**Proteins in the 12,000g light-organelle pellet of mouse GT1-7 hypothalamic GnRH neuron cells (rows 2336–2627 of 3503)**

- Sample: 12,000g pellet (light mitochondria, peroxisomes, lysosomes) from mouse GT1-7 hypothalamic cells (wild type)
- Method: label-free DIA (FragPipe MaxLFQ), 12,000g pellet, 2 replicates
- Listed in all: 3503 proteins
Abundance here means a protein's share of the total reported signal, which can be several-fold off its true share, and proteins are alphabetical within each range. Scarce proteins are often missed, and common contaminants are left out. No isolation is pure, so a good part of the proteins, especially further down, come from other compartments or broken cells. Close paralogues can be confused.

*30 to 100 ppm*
- Abca7: usual location: cell membrane and Golgi
- Abi2: usual location: cell projection and lamellipodium
- Ablim1: usual location: cytoplasm and cytoskeleton
- Acp1: usual location: cytoplasm
- Adgra3: usual location: membrane
- Adsl
- Afap1: usual location: cytoplasm and cytoskeleton
- Agfg2
- Ago2: usual location: cytoplasm and p-body
- Akr1b8: usual location: cytoplasm
- Alad: usual location: cytoplasm and cytosol
- Anapc1
- Ap1s1: usual location: Golgi and cytoplasmic vesicle membrane
- Arhgap17: usual location: membrane and cytoplasm
- Arhgap18: usual location: cytoplasm
- Arl3: usual location: Golgi and cytoplasm
- Armc6
- Arpp19: usual location: cytoplasm
- Aspscr1: usual location: endomembrane system and endoplasmic reticulum
- Atg5: usual location: cytoplasm and preautophagosomal structure membrane
- Atp9a: usual location: early endosome membrane and recycling endosome membrane
- B4galt1: usual location: Golgi and cell membrane
- B4gat1: usual location: Golgi
- Bckdha: usual location: mitochondrion
- Bckdhb: usual location: mitochondrion
- Bcl2l1: usual location: mitochondrion and nucleus
- Bcs1l: usual location: mitochondrion
- Bloc1s1: usual location: mitochondrion and cytoplasm
- Bmp1: usual location: Golgi and secreted
- Bola1: usual location: mitochondrion
- Borcs6: usual location: lysosome
- Borcs7: usual location: lysosome
- Cars1: usual location: cytoplasm
- Cbx1: usual location: nucleus
- Ccar2: usual location: nucleus and cytoplasm
- Ccnyl1: usual location: cell membrane
- Cd276: usual location: membrane
- Cdc40: usual location: nucleus
- Cdc42bpa: usual location: cytoplasm and cell projection
- Cdk5rap1: usual location: mitochondrion
- Cdkn1b: usual location: nucleus and cytoplasm
- Clasp1: usual location: cytoplasm and cytoskeleton
- Cmc4: usual location: mitochondrion
- Cndp2: usual location: cytoplasm
- Cnnm4: usual location: cell membrane
- Cnot9: usual location: nucleus and cytoplasm
- Coa6: usual location: mitochondrion
- Commd2: usual location: cytoplasm
- Coro2b: usual location: cytoplasm and cytoskeleton
- Cpox: usual location: mitochondrion
- Cryzl1: usual location: early endosome
- Ctc1: usual location: nucleus and chromosome
- Cul3: usual location: nucleus and Golgi
- Cul7: usual location: cytoplasm and cytoskeleton
- Dbt: usual location: mitochondrion
- Dcaf7: usual location: cytoplasm and nucleus
- Denr: usual location: cytoplasm
- Derl1: usual location: endoplasmic reticulum
- Dimt1: usual location: nucleus and nucleoplasm
- Dlgap5: usual location: nucleus and cytoplasm
- Dnajb2: usual location: cytoplasm and nucleus
- Dnajb4: usual location: cytoplasm and cell membrane
- Dnajc1: usual location: endoplasmic reticulum and nucleus
- Dnajc2: usual location: nucleus and cytoplasm
- Dnajc7: usual location: cytoplasm and nucleus
- Dnajc9: usual location: nucleus and cytoplasm
- Dock6: usual location: cytoplasm and perinuclear region
- Drg1: usual location: nucleus and cytoplasm
- Dtnb: usual location: cytoplasm and postsynaptic density
- Dync1li2: usual location: cytoplasm and cytoskeleton
- Echdc1: usual location: cytoplasm and cytosol
- Edc3: usual location: cytoplasm and p-body
- Eefsec: usual location: cytoplasm and nucleus
- Eif2b2: usual location: cytoplasm and cytosol
- Ephb4: usual location: cell membrane
- Epn2: usual location: cytoplasm
- Eps15: usual location: cytoplasm and cell membrane
- Ercc6l: usual location: chromosome and centromere
- Erlec1: usual location: endoplasmic reticulum
- Exoc2: usual location: midbody and midbody ring
- Exosc6: usual location: cytoplasm and nucleus
- Fam210a: usual location: membrane and mitochondrion
- Fblim1: usual location: cell junction and focal adhesion
- Fcho2: usual location: membrane and clathrin-coated pit
- Fip1l1: usual location: nucleus
- Fscn1: usual location: cytoplasm and cytosol
- Fut8: usual location: Golgi
- Fzd6: usual location: membrane and cell membrane
- Gbf1: usual location: Golgi and endoplasmic reticulum
- Gclm
- Get4: usual location: cytoplasm and cytosol
- Gfpt1
- Git1: usual location: cytoplasm and presynapse
- Gnb4
- Gng2: usual location: cell membrane
- Golga5: usual location: Golgi
- Golga7: usual location: Golgi
- Gpat4: usual location: endoplasmic reticulum
- Gpkow: usual location: nucleus
- Gprc5b: usual location: cell membrane and cytoplasmic vesicle membrane
- Grcc10: usual location: cytoplasm
- Gys1
- Haus5: usual location: cytoplasm and cytoskeleton
- Herpud2: usual location: membrane
- Hnrnpa0: usual location: nucleus
- Hp1bp3: usual location: nucleus and chromosome
- Hs1bp3
- Hspa14: usual location: cytoplasm and cytosol
- Idua: usual location: lysosome
- Igf1r: usual location: cell membrane
- Igf2bp2: usual location: nucleus and cytoplasm
- Itch: usual location: cell membrane and cytoplasm
- Itfg1: usual location: secreted and membrane
- Jtb: usual location: membrane and mitochondrion
- Kiaa2013: usual location: membrane
- Kif1a: usual location: cytoplasm and cytoskeleton
- Klc1: usual location: cell projection and growth cone
- Klc2: usual location: cytoplasm and cytoskeleton
- Lgals8: usual location: cytoplasmic vesicle and cytoplasm
- Lmbrd1: usual location: endoplasmic reticulum and lysosome
- Lpcat3: usual location: endoplasmic reticulum
- Lrch4: usual location: cell membrane
- Lrrc40
- Lsm4: usual location: nucleus
- Luzp1: usual location: cytoplasm and cytoskeleton
- Maco1: usual location: rough endoplasmic reticulum membrane and nucleus
- Man1a2: usual location: Golgi
- Manba: usual location: lysosome
- Map1lc3a: usual location: endomembrane system and cytoplasmic vesicle
- Map1s: usual location: nucleus and cytoplasm
- Map3k4: usual location: cytoplasm and perinuclear region
- Map4k4: usual location: cytoplasm
- Mapre3: usual location: cytoplasm and cytoskeleton
- Mat2a
- Mcmbp: usual location: nucleus
- Mcrip1: usual location: nucleus and cytoplasm
- Megf8: usual location: membrane
- Mlf2: usual location: cytoplasm and nucleus
- Morf4l2: usual location: nucleus
- Mrpl20: usual location: mitochondrion
- Mrpl30: usual location: mitochondrion
- Mrpl34: usual location: mitochondrion
- Mrpl44: usual location: mitochondrion
- Mrpl49: usual location: mitochondrion
- Mrpl57: usual location: mitochondrion
- Mrps25: usual location: mitochondrion
- Msi1: usual location: cytoplasm and nucleus
- Mvp: usual location: cytoplasm and nucleus
- Myef2: usual location: nucleus
- Myo6: usual location: Golgi and nucleus
- Myo7a: usual location: cytoplasm and cell cortex
- Naa25: usual location: cytoplasm
- Ncoa4: usual location: cytoplasmic vesicle and autophagosome
- Ndrg2: usual location: cytoplasm and perinuclear region
- Necap1: usual location: cytoplasmic vesicle and clathrin-coated vesicle membrane
- Nfkb1: usual location: cytoplasm and nucleus
- Nfkb2: usual location: nucleus and cytoplasm
- Noa1: usual location: mitochondrion
- Nop14: usual location: nucleus and nucleolus
- Nt5c2: usual location: cytoplasm and cytosol
- Nt5c3a: usual location: cytoplasm
- Nubp2: usual location: nucleus and cytoplasm
- Nubpl: usual location: mitochondrion
- Nucb1: usual location: Golgi and cytoplasm
- Nudt19: usual location: peroxisome
- Ogfr: usual location: cytoplasm and nucleus
- Ogt: usual location: cytoplasm and nucleus
- Osbpl1a: usual location: late endosome
- Osbpl5: usual location: endoplasmic reticulum
- Pam: usual location: cytoplasmic vesicle and secretory vesicle membrane
- Parp14: usual location: nucleus and cytoplasm
- Pcyt1a: usual location: cytoplasm and cytosol
- Pdcl3: usual location: cytoplasm and perinuclear region
- Pex1: usual location: cytoplasm and cytosol
- Pex5: usual location: cytoplasm and cytosol
- Pfdn1
- Pgs1: usual location: mitochondrion
- Phf5a: usual location: nucleus
- Phldb2: usual location: cytoplasm and membrane
- Pigx: usual location: endoplasmic reticulum
- Pih1d1: usual location: nucleus
- Pik3r4: usual location: late endosome and cytoplasmic vesicle
- Plpbp
- Pnkp: usual location: nucleus
- Pnpla8: usual location: endoplasmic reticulum and mitochondrion
- Pnpt1: usual location: cytoplasm and mitochondrion
- Pofut2: usual location: endoplasmic reticulum and Golgi
- Poglut2: usual location: endoplasmic reticulum
- Pola2: usual location: nucleus
- Pold1: usual location: nucleus
- Pold2: usual location: nucleus
- Pole: usual location: nucleus
- Polr2b: usual location: nucleus
- Pomk: usual location: endoplasmic reticulum
- Ppa1: usual location: cytoplasm
- Ppa2: usual location: mitochondrion
- Ppih: usual location: nucleus and cytoplasm
- Ppp1r21: usual location: early endosome
- Ppp6c: usual location: mitochondrion and cytoplasm
- Prim1
- Prim2
- Prpf31: usual location: nucleus and cajal body
- Psmd10: usual location: cytoplasm and nucleus
- Psmd8
- Psmg2: usual location: nucleus
- Pspc1: usual location: nucleus and nucleolus
- Ptdss2: usual location: endoplasmic reticulum and membrane
- Ptgr3: usual location: peroxisome
- Ptpn2: usual location: endoplasmic reticulum and nucleus
- Q6PIU9 – Uncharacterized protein FLJ45252 homolog
- Rab11fip5: usual location: cytoplasm and recycling endosome membrane
- Rab13: usual location: cell membrane and cytoplasmic vesicle membrane
- Rabep2: usual location: cytoplasm and early endosome
- Rae1: usual location: cytoplasm and nucleus
- Ranbp10: usual location: cytoplasm and nucleus
- Rap2c: usual location: cytoplasm and recycling endosome membrane
- Rcn2: usual location: endoplasmic reticulum
- Rfc1: usual location: nucleus
- Rfc5: usual location: nucleus
- Rgs10: usual location: cytoplasm and cytosol
- Rmnd1: usual location: mitochondrion
- Rnf5: usual location: cell membrane and mitochondrion
- Rrm2: usual location: cytoplasm and nucleus
- Rsu1
- Rusf1: usual location: membrane
- S100a13: usual location: cytoplasm and secreted
- S100a4: usual location: secreted and nucleus
- Sec22a: usual location: endoplasmic reticulum
- Seh1l: usual location: chromosome and centromere
- Sema3c: usual location: secreted
- Septin10: usual location: cytoplasm and cytoskeleton
- Serhl: usual location: cytoplasm and perinuclear region
- Sf3a3: usual location: nucleus
- Shroom2: usual location: apical cell membrane and cell junction
- Sik3: usual location: cytoplasm
- Sirt2: usual location: nucleus and cytoplasm
- Smad1: usual location: cytoplasm and nucleus
- Smap
- Snrpa1: usual location: nucleus
- Snx30: usual location: early endosome membrane
- Srm
- Stard3: usual location: late endosome membrane
- Stat1: usual location: cytoplasm and nucleus
- Stau1: usual location: cytoplasm and rough endoplasmic reticulum
- Stk24: usual location: cytoplasm and nucleus
- Strap: usual location: cytoplasm and nucleus
- Stx16: usual location: Golgi
- Stx17: usual location: endoplasmic reticulum and smooth endoplasmic reticulum membrane
- Stx2: usual location: membrane
- Swap70: usual location: cytoplasm and cell membrane
- Syne1: usual location: nucleus and cytoplasm
- Taco1: usual location: mitochondrion
- Tars3: usual location: cytoplasm and nucleus
- Tax1bp1: usual location: cytoplasm and mitochondrion
- Tbc1d1: usual location: nucleus
- Tex2: usual location: endoplasmic reticulum and nucleus
- Them6: usual location: secreted
- Tjap1: usual location: Golgi and cell junction
- Tmem19: usual location: membrane
- Tmem237: usual location: membrane and cell projection
- Tmem50a: usual location: membrane
- Tmem63b: usual location: cell membrane and endoplasmic reticulum
- Top1: usual location: nucleus and nucleolus
- Top3b
- Tpd52
- Tra2b: usual location: nucleus
- Trabd
- Triobp: usual location: nucleus and cytoplasm
- Trmt10c: usual location: mitochondrion
- Ttc17: usual location: cytoplasm and cell membrane
- Ttc9c
- Txlna
- Uba6
- Ube2z: usual location: cytoplasm and nucleus
- Ube3a: usual location: cytoplasm and nucleus
- Ube4b: usual location: cytoplasm and nucleus
- Ubxn7: usual location: nucleus
- Uck1
- Uxs1: usual location: Golgi
- Vamp2: usual location: cytoplasmic vesicle and secretory vesicle
- Vps18: usual location: late endosome membrane and lysosome
- Vps33a: usual location: cytoplasmic vesicle and late endosome membrane
- Vps36: usual location: cytoplasm and endosome
- Vps41: usual location: endosome membrane and late endosome membrane
- Wasf2: usual location: cytoplasm and cytoskeleton
- Washc4: usual location: early endosome
- Wdr11: usual location: cytoplasm and cytoskeleton
- Zc3h15: usual location: cytoplasm and nucleus
- Zcchc24
- Zdhhc17: usual location: Golgi and cytoplasmic vesicle membrane
- Zranb2: usual location: nucleus
- Zwint: usual location: nucleus and chromosome